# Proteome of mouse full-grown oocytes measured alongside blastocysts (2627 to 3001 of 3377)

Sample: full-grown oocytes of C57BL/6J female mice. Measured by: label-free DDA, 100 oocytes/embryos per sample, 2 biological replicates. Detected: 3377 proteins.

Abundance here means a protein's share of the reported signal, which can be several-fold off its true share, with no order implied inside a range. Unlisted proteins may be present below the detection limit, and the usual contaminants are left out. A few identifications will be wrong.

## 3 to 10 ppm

| Gene | Protein |
| --- | --- |
| Aak1 | AP2-associated protein kinase 1 |
| Aamdc | Mth938 domain-containing protein |
| Abat | 4-aminobutyrate aminotransferase, mitochondrial |
| Abcf2 | ATP-binding cassette sub-family F member 2 |
| Adgrg1 | Adhesion G-protein coupled receptor G1 |
| Afg3l1 | Mitochondrial inner membrane m-AAA protease component AFG3L1 |
| Aftph | Aftiphilin |
| Alg10b | Dol-P-Glc:Glc(2)Man(9)GlcNAc(2)-PP-Dol alpha-1,2-glucosyltransferase |
| Anapc1 | Anaphase-promoting complex subunit 1 |
| Anxa11 | Annexin A11 |
| Ap3s1 | AP-3 complex subunit sigma-1 |
| Apbb1 | Amyloid beta precursor protein binding family B member 1 |
| Apex1 | DNA repair nuclease/redox regulator APEX1 |
| Api5 | Apoptosis inhibitor 5 |
| Aplf | Aprataxin and PNK-like factor |
| Aqr | RNA helicase aquarius |
| Arf4 | ADP-ribosylation factor 4 |
| Arfgap3 | ADP-ribosylation factor GTPase-activating protein 3 |
| Arfip2 | Arfaptin-2 |
| Arhgef18 | Rho guanine nucleotide exchange factor 18 |
| Ark2n | Protein ARK2N |
| Atg3 | Ubiquitin-like-conjugating enzyme ATG3 |
| Atg4a | Cysteine protease ATG4A |
| Atg4b | Cysteine protease ATG4B |
| Atg7 | Ubiquitin-like modifier-activating enzyme ATG7 |
| Atp6v0a2 | V-type proton ATPase 116 kDa subunit a 2 |
| Atpaf1 | ATP synthase mitochondrial F1 complex assembly factor 1 |
| Atxn2l | Ataxin-2-like protein |
| Bag1 | BAG family molecular chaperone regulator 1 |
| Bag5 | BAG family molecular chaperone regulator 5 |
| Bax | Apoptosis regulator BAX |
| Bcar3 | Breast cancer anti-estrogen resistance protein 3 homolog |
| Brap | BRCA1-associated protein |
| Bud31 | Protein BUD31 homolog |
| Bysl | Bystin |
| C2cd2 | C2 domain-containing protein 2 |
| C2cd5 | C2 domain-containing protein 5 |
| Capn5 | Calpain-5 |
| Carmil1 | F-actin-uncapping protein LRRC16A |
| Cars2 | Probable cysteine--tRNA ligase, mitochondrial |
| Cbr4 | 3-oxoacyl-[acyl-carrier-protein] reductase |
| Cbs | Cystathionine beta-synthase |
| Ccdc22 | Coiled-coil domain-containing protein 22 |
| Ccdc69 | Coiled-coil domain-containing protein 69 |
| Cd164l2 | CD164 sialomucin-like 2 protein |
| Cd2bp2 | CD2 antigen cytoplasmic tail-binding protein 2 |
| Cd7 | T-cell antigen CD7 |
| Cdc34 | Ubiquitin-conjugating enzyme E2 R1 |
| Cdc37l1 | Hsp90 co-chaperone Cdc37-like 1 |
| Cdc73 | Parafibromin |
| Cenps | Centromere protein S |
| Cers6 | Ceramide synthase 6 |
| Cfap36 | Cilia- and flagella-associated protein 36 |
| Cgnl1 | Cingulin-like protein 1 |
| Chaf1a | Chromatin assembly factor 1 subunit A |
| Chmp2b | Charged multivesicular body protein 2b |
| Chmp7 | Charged multivesicular body protein 7 |
| Cisd2 | CDGSH iron-sulfur domain-containing protein 2 |
| Cnnm4 | Metal transporter CNNM4 |
| Cog8 | Conserved oligomeric Golgi complex subunit 8 |
| Col6a5 | Collagen alpha-5(VI) chain |
| Commd2 | COMM domain-containing protein 2 |
| Commd9 | COMM domain-containing protein 9 |
| Comtd1 | Catechol O-methyltransferase domain-containing protein 1 |
| Crot | Peroxisomal carnitine O-octanoyltransferase |
| Cwc27 | Spliceosome-associated protein CWC27 homolog |
| Dcbld2 | Discoidin, CUB and LCCL domain-containing protein 2 |
| Dcp1a | mRNA-decapping enzyme 1A |
| Dcxr | L-xylulose reductase |
| Ddhd2 | Triacylglycerol hydrolase DDHD2 |
| Denr | Density-regulated protein |
| Derl1 | Derlin-1 |
| Dhx30 | ATP-dependent RNA helicase DHX30 |
| Dnaaf5 | Dynein axonemal assembly factor 5 |
| Dnajc2 | DnaJ homolog subfamily C member 2 |
| Dnlz | DNL-type zinc finger protein |
| Dnmt3l | DNA (cytosine-5)-methyltransferase 3-like |
| Dph2 | 2-(3-amino-3-carboxypropyl)histidine synthase subunit 2 |
| Dpysl3 | Dihydropyrimidinase-related protein 3 |
| Dsn1 | Kinetochore-associated protein DSN1 homolog |
| Dst | Dystonin |
| Dym | Dymeclin |
| E2f5 | Transcription factor E2F5 |
| Ecd | Protein ecdysoneless homolog |
| Edf1 | Endothelial differentiation-related factor 1 |
| Efcab14 | EF-hand calcium-binding domain-containing protein 14 |
| Egfr | Epidermal growth factor receptor |
| Eif4e2 | Eukaryotic translation initiation factor 4E type 2 |
| Elapor2 | Endosome/lysosome-associated apoptosis and autophagy regulator family member 2 |
| Emc1 | ER membrane protein complex subunit 1 |
| Emc2 | ER membrane protein complex subunit 2 |
| Eml2 | Echinoderm microtubule-associated protein-like 2 |
| Entpd1 | Ectonucleoside triphosphate diphosphohydrolase 1 |
| Eny2 | Transcription and mRNA export factor ENY2 |
| Epb41l1 | Band 4.1-like protein 1 |
| Epn1 | Epsin-1 |
| Epn2 | Epsin-2 |
| Ergic1 | Endoplasmic reticulum-Golgi intermediate compartment protein 1 |
| Ergic2 | Endoplasmic reticulum-Golgi intermediate compartment protein 2 |
| Eri3 | ERI1 exoribonuclease 3 |
| Exoc3 | Exocyst complex component 3 |
| Exoc4 | Exocyst complex component 4 |
| Exosc2 | Exosome complex component RRP4 |
| Exosc4 | Exosome complex component RRP41 |
| Exosc6 | Exosome complex component MTR3 |
| F8a1 | 40-kDa huntingtin-associated protein |
| Fanci | Fanconi anemia group I protein homolog |
| Far1 | Fatty acyl-CoA reductase 1 |
| Farp1 | FERM, ARHGEF and pleckstrin domain-containing protein 1 |
| Fdx2 | Ferredoxin-2, mitochondrial |
| Flot2 | Flotillin-2 |
| Fnbp1l | Formin-binding protein 1-like |
| Frmd8 | FERM domain-containing protein 8 |
| Fto | Alpha-ketoglutarate-dependent dioxygenase FTO |
| Ftsj3 | pre-rRNA 2'-O-ribose RNA methyltransferase FTSJ3 |
| Gabarapl2 | Gamma-aminobutyric acid receptor-associated protein-like 2 |
| Gatd1 | Glutamine amidotransferase-like class 1 domain-containing protein 1 |
| Gfm2 | Ribosome-releasing factor 2, mitochondrial |
| Gga1 | ADP-ribosylation factor-binding protein GGA1 |
| Gins2 | DNA replication complex GINS protein PSF2 |
| Gipc1 | PDZ domain-containing protein GIPC1 |
| Golph3 | Golgi phosphoprotein 3 |
| Gpatch11 | G patch domain-containing protein 11 |
| Gpc4/Gpc6 | Glypican-4 |
| Gsk3b | Glycogen synthase kinase-3 beta |
| Gulo | L-gulonolactone oxidase |
| Gxylt1 | Glucoside xylosyltransferase 1 |
| Haus7 | HAUS augmin-like complex subunit 7 |
| Hdac1 | Histone deacetylase 1 |
| Heatr3 | HEAT repeat-containing protein 3 |
| Heatr5b | HEAT repeat-containing protein 5B |
| Hibch | 3-hydroxyisobutyryl-CoA hydrolase, mitochondrial |
| Hif1an | Hypoxia-inducible factor 1-alpha inhibitor |
| Hmg20a | High mobility group protein 20A |
| Hook3 | Protein Hook homolog 3 |
| Hsf5 | Heat shock factor protein 5 |
| Hspa12a | Heat shock 70 kDa protein 12A |
| Hspa14 | Heat shock 70 kDa protein 14 |
| Htatip2 | Protein HTATIP2 |
| Idi1 | Isopentenyl-diphosphate Delta-isomerase 1 |
| Inppl1 | Phosphatidylinositol 3,4,5-trisphosphate 5-phosphatase 2 |
| Ipo11 | Importin-11 |
| Iqsec1 | IQ motif and SEC7 domain-containing protein 1 |
| Irf3 | Interferon regulatory factor 3 |
| Kctd5 | BTB/POZ domain-containing protein KCTD5 |
| Kif2c | Kinesin-like protein KIF2C |
| Kif3b | Kinesin-like protein KIF3B |
| Kifbp | KIF-binding protein |
| Klc4 | Kinesin light chain 4 |
| Klhdc3 | Kelch domain-containing protein 3 |
| Lage3 | EKC/KEOPS complex subunit Lage3 |
| Lamc2 | Laminin subunit gamma-2 |
| Lap3 | Cytosol aminopeptidase |
| Larp4 | La-related protein 4 |
| Lars2 | Probable leucine--tRNA ligase, mitochondrial |
| Limk2 | LIM domain kinase 2 |
| Lnpep | Leucyl-cystinyl aminopeptidase |
| Lonp2 | Lon protease homolog 2, peroxisomal |
| Ltn1 | E3 ubiquitin-protein ligase listerin |
| Luc7l | Putative RNA-binding protein Luc7-like 1 |
| Luc7l2 | Putative RNA-binding protein Luc7-like 2 |
| Lyrm4 | LYR motif-containing protein 4 |
| Macrod1 | ADP-ribose glycohydrolase MACROD1 |
| Madd | MAP kinase-activating death domain protein |
| Mapk9 | Mitogen-activated protein kinase 9 |
| Mbd3 | Methyl-CpG-binding domain protein 3 |
| Mccc1 | Methylcrotonoyl-CoA carboxylase subunit alpha, mitochondrial |
| Mccc2 | Methylcrotonoyl-CoA carboxylase beta chain, mitochondrial |
| Mctp2 | Multiple C2 and transmembrane domain-containing protein 2 |
| Mcts1 | Malignant T-cell-amplified sequence 1 |
| Med17 | Mediator of RNA polymerase II transcription subunit 17 |
| Mgrn1 | E3 ubiquitin-protein ligase MGRN1 |
| Micos10 | MICOS complex subunit Mic10 |
| Minpp1 | Multiple inositol polyphosphate phosphatase 1 |
| Mkrn2 | E3 ubiquitin-protein ligase makorin-2 |
| Mocs2 | Molybdopterin synthase catalytic subunit |
| Mocs3 | Adenylyltransferase and sulfurtransferase MOCS3 |
| Mogs | Mannosyl-oligosaccharide glucosidase |
| Mrpl1 | Large ribosomal subunit protein uL1m |
| Mrpl10 | Large ribosomal subunit protein uL10m |
| Mrpl11 | Large ribosomal subunit protein uL11m |
| Mrpl46 | Large ribosomal subunit protein mL46 |
| Mrpl49 | Large ribosomal subunit protein mL49 |
| Mrps17 | Small ribosomal subunit protein uS17m |
| Mrps23 | Small ribosomal subunit protein mS23 |
| Mrps26 | Small ribosomal subunit protein mS26 |
| Mrps9 | Small ribosomal subunit protein uS9m |
| Mtarc2 | Mitochondrial amidoxime reducing component 2 |
| Mthfd2 | Bifunctional methylenetetrahydrofolate dehydrogenase/cyclohydrolase, mitochondrial |
| Mydgf | Myeloid-derived growth factor |
| Myo9b | Unconventional myosin-IXb |
| Naa25 | N-alpha-acetyltransferase 25, NatB auxiliary subunit |
| Naaa | N-acylethanolamine-hydrolyzing acid amidase |
| Ncald | Neurocalcin-delta |
| Ncbp1 | Nuclear cap-binding protein subunit 1 |
| Ncbp2 | Nuclear cap-binding protein subunit 2 |
| Ndufa7 | NADH dehydrogenase [ubiquinone] 1 alpha subcomplex subunit 7 |
| Ndufaf4 | NADH dehydrogenase [ubiquinone] 1 alpha subcomplex assembly factor 4 |
| Ndufaf5 | Arginine-hydroxylase NDUFAF5, mitochondrial |
| Nectin1 | Nectin-1 |
| Nedd4 | E3 ubiquitin-protein ligase NEDD4 |
| Nek3 | Serine/threonine-protein kinase Nek3 |
| Nhp2 | H/ACA ribonucleoprotein complex subunit 2 |
| Nisch | Nischarin |
| Npm3 | Nucleoplasmin-3 |
| Nsdhl | Sterol-4-alpha-carboxylate 3-dehydrogenase, decarboxylating |
| Nubp1 | Cytosolic Fe-S cluster assembly factor NUBP1 |
| Nudt16l1 | Tudor-interacting repair regulator protein |
| Nudt21 | Cleavage and polyadenylation specificity factor subunit 5 |
| Nup188 | Nucleoporin NUP188 |
| Orc4 | Origin recognition complex subunit 4 |
| Otub2 | Ubiquitin thioesterase OTUB2 |
| Otud4 | OTU domain-containing protein 4 |
| Oxr1 | Oxidation resistance protein 1 |
| P3h1 | Prolyl 3-hydroxylase 1 |
| Pacc1 | Proton-activated chloride channel |
| Padi2 | Protein-arginine deiminase type-2 |
| Pals2 | Protein PALS2 |
| Pan3 | PAN2-PAN3 deadenylation complex subunit Pan3 |
| Parn | Poly(A)-specific ribonuclease PARN |
| Pawr | PRKC apoptosis WT1 regulator protein |
| Pbx2/Pbx3 | Pre-B-cell leukemia transcription factor 2 |
| Pcbp3 | Poly(rC)-binding protein 3 |
| Pctp | Phosphatidylcholine transfer protein |
| Pcyox1l | Prenylcysteine oxidase 1-like |
| Pdcd2 | Programmed cell death protein 2 |
| Pdrg1 | p53 and DNA damage-regulated protein 1 |
| Pdzd11 | PDZ domain-containing protein 11 |
| Pecam1 | Platelet endothelial cell adhesion molecule |
| Pex7 | Peroxisomal targeting signal 2 receptor |
| Phf14 | PHD finger protein 14 |
| Pi4ka | Phosphatidylinositol 4-kinase alpha |
| Pigu | GPI-anchor transamidase component PIGU |
| Pih1d1 | PIH1 domain-containing protein 1 |
| Plekha3 | Pleckstrin homology domain-containing family A member 3 |
| Plekhf2 | Pleckstrin homology domain-containing family F member 2 |
| Plpbp | Pyridoxal phosphate homeostasis protein |
| Pnpo | Pyridoxine-5'-phosphate oxidase |
| Pofut2 | GDP-fucose protein O-fucosyltransferase 2 |
| Pole | DNA polymerase epsilon catalytic subunit A |
| Polr1c | DNA-directed RNA polymerases I and III subunit RPAC1 |
| Polr2a | DNA-directed RNA polymerase II subunit RPB1 |
| Polr2b | DNA-directed RNA polymerase II subunit RPB2 |
| Polr2h | DNA-directed RNA polymerases I, II, and III subunit RPABC3 |
| Ppp1r11 | E3 ubiquitin-protein ligase PPP1R11 |
| Ppp2r1b | Serine/threonine-protein phosphatase 2A 65 kDa regulatory subunit A beta isoform |
| Ppt1 | Palmitoyl-protein thioesterase 1 |
| Prpf40a | Pre-mRNA-processing factor 40 homolog A |
| Psme4 | Proteasome activator complex subunit 4 |
| Ptpra | Receptor-type tyrosine-protein phosphatase alpha |
| Qrich1 | Transcriptional regulator QRICH1 |
| Rab11a | Ras-related protein Rab-11A |
| Rab3ip | Rab-3A-interacting protein |
| Rabggtb | Geranylgeranyl transferase type-2 subunit beta |
| Ranbp3 | Ran-binding protein 3 |
| Rbbp9 | Serine hydrolase RBBP9 |
| Rbm26 | RNA-binding protein 26 |
| Rbm27 | RNA-binding protein 27 |
| Rbms2 | RNA-binding motif, single-stranded-interacting protein 2 |
| Rdh14 | Retinol dehydrogenase 14 |
| Rela | Transcription factor p65 |
| Rflnb | Refilin-B |
| Rgs17 | Regulator of G-protein signaling 17 |
| Rhbdf2 | Inactive rhomboid protein 2 |
| Rint1 | RAD50-interacting protein 1 |
| Rnf123 | E3 ubiquitin-protein ligase RNF123 |
| Rnf126 | E3 ubiquitin-protein ligase RNF126 |
| Rnps1 | RNA-binding protein with serine-rich domain 1 |
| Rock1 | Rho-associated protein kinase 1 |
| Rpap1 | RNA polymerase II-associated protein 1 |
| Rprd1b | Regulation of nuclear pre-mRNA domain-containing protein 1B |
| Sap25 | Histone deacetylase complex subunit SAP25 |
| Sap30bp | SAP30-binding protein |
| Sbf1 | Myotubularin-related protein 5 |
| Sccpdh | Saccharopine dehydrogenase-like oxidoreductase |
| Sco1 | Protein SCO1 homolog, mitochondrial |
| Scoc | Short coiled-coil protein |
| Scrib | Protein scribble homolog |
| Sdhc | Succinate dehydrogenase cytochrome b560 subunit, mitochondrial |
| Sec11a | Signal peptidase complex catalytic subunit SEC11A |
| Sec62 | Translocation protein SEC62 |
| Selenoo | Protein adenylyltransferase SelO, mitochondrial |
| Senp3 | Sentrin-specific protease 3 |
| Septin8 | Septin-8 |
| Serinc3 | Serine incorporator 3 |
| Sf3a2 | Splicing factor 3A subunit 2 |
| Sf3b6 | Splicing factor 3B subunit 6 |
| Sfxn1 | Sideroflexin-1 |
| Sgsm1 | Small G protein signaling modulator 1 |
| Ska1 | SKA complex subunit 1 |
| Slc25a22 | Mitochondrial glutamate carrier 1 |
| Slc35b1 | Solute carrier family 35 member B1 |
| Slc35b2 | Adenosine 3'-phospho 5'-phosphosulfate transporter 1 |
| Slc38a3 | Sodium-coupled neutral amino acid transporter 3 |
| Slc39a10 | Zinc transporter ZIP10 |
| Slc39a6 | Zinc transporter ZIP6 |
| Slc6a7 | Sodium-dependent proline transporter |
| Slirp | SRA stem-loop-interacting RNA-binding protein, mitochondrial |
| Smad4 | Mothers against decapentaplegic homolog 4 |
| Smarca4 | SWI/SNF-related matrix-associated actin-dependent regulator of chromatin subfamily A member 4 |
| Smg1 | Serine/threonine-protein kinase SMG1 |
| Smpd4 | Sphingomyelin phosphodiesterase 4 |
| Snapin | SNARE-associated protein Snapin |
| Snrnp70 | U1 small nuclear ribonucleoprotein 70 kDa |
| Snrpa | U1 small nuclear ribonucleoprotein A |
| Snupn | Snurportin-1 |
| Snx1 | Sorting nexin-1 |
| Snx16 | Sorting nexin-16 |
| Soat1 | Sterol O-acyltransferase 1 |
| Spag7 | Sperm-associated antigen 7 |
| Spdl1 | Protein Spindly |
| Srp9 | Signal recognition particle 9 kDa protein |
| Srsf6 | Serine/arginine-rich splicing factor 6 |
| Stard7 | StAR-related lipid transfer protein 7, mitochondrial |
| Stk25 | Serine/threonine-protein kinase 25 |
| Stk31 | Serine/threonine-protein kinase 31 |
| Stn1 | CST complex subunit STN1 |
| Stra6 | Receptor for retinol uptake STRA6 |
| Stx4 | Syntaxin-4 |
| Stxbp3 | Syntaxin-binding protein 3 |
| Supt5h | Transcription elongation factor SPT5 |
| Syce2 | Synaptonemal complex central element protein 2 |
| Syne2 | Nesprin-2 |
| Sytl4 | Synaptotagmin-like protein 4 |
| Syvn1 | E3 ubiquitin-protein ligase synoviolin |
| Tbc1d1 | TBC1 domain family member 1 |
| Tbl2 | Transducin beta-like protein 2 |
| Tcerg1 | Transcription elongation regulator 1 |
| Tdp1 | Tyrosyl-DNA phosphodiesterase 1 |
| Tdrd12 | Putative ATP-dependent RNA helicase TDRD12 |
| Tex10 | Testis-expressed protein 10 |
| Thumpd3 | tRNA (guanine(6)-N(2))-methyltransferase THUMP3 |
| Timeless | Protein timeless homolog |
| Tinf2 | TERF1-interacting nuclear factor 2 |
| Tiprl | TIP41-like protein |
| Tmbim1 | Protein lifeguard 3 |
| Tmco1 | Calcium load-activated calcium channel |
| Tmed1 | Transmembrane emp24 domain-containing protein 1 |
| Tmed4 | Transmembrane emp24 domain-containing protein 4 |
| Tmem11 | Transmembrane protein 11, mitochondrial |
| Tmem143 | Transmembrane protein 143 |
| Tmem214 | Transmembrane protein 214 |
| Tmem245 | Transmembrane protein 245 |
| Tmem41b | Transmembrane protein 41B |
| Tmem62 | Transmembrane protein 62 |
| Tnfaip8 | Tumor necrosis factor alpha-induced protein 8 |
| Tom1 | Target of Myb1 membrane trafficking protein |
| Tor1aip1 | Torsin-1A-interacting protein 1 |
| Tprn | Taperin |
| Trappc4 | Trafficking protein particle complex subunit 4 |
| Trappc9 | Trafficking protein particle complex subunit 9 |
| Trim33 | E3 ubiquitin-protein ligase TRIM33 |
| Trmt1 | tRNA (guanine(26)-N(2))-dimethyltransferase |
| Trmt11 | tRNA (guanine(10)-N(2))-methyltransferase TRMT11 |
| Tubgcp2 | Gamma-tubulin complex component 2 |
| Txlng | Gamma-taxilin |
| Tyro3 | Tyrosine-protein kinase receptor TYRO3 |
| U2surp | U2 snRNP-associated SURP motif-containing protein |
| Uap1l1 | UDP-N-acetylhexosamine pyrophosphorylase-like protein 1 |
| Ubash3b | Ubiquitin-associated and SH3 domain-containing protein B |
| Ube2w | Ubiquitin-conjugating enzyme E2 W |
| Usp2 | Ubiquitin carboxyl-terminal hydrolase 2 |
| Usp39 | Ubiquitin carboxyl-terminal hydrolase 39 |
| Vps13c | Intermembrane lipid transfer protein VPS13C |
| Vps25 | Vacuolar protein-sorting-associated protein 25 |
| Vps51 | Vacuolar protein sorting-associated protein 51 homolog |
| Vti1a | Vesicle transport through interaction with t-SNAREs homolog 1A |
| Wdsub1 | WD repeat, SAM and U-box domain-containing protein 1 |
| Xpnpep3 | Xaa-Pro aminopeptidase 3 |
| Xpot | Exportin-T |
| Yipf5 | Protein YIPF5 |
| Zfand6 | AN1-type zinc finger protein 6 |
| Zfyve19 | Abscission/NoCut checkpoint regulator |
| Znf428 | Zinc finger protein 428 |
| Zwint | Outer kinetochore KNL1 complex subunit ZWINT |